Os07g0558400, Chlorophyll a-b binding protein, chloroplastic in Oryza sativa

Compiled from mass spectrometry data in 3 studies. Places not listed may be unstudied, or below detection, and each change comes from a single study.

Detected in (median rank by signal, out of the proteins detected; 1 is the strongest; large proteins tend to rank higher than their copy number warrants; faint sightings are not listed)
• seedling [#320 of 4200 (1 study)]
• seed [#1700 of 6000 (1 study)]

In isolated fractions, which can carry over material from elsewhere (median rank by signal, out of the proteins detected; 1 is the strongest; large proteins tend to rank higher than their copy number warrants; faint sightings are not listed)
• chloroplasts, membranes [#12 of 440 (1 study)]

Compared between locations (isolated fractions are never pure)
• Oryza sativa | seed vs leaf | 11x lower (n=3)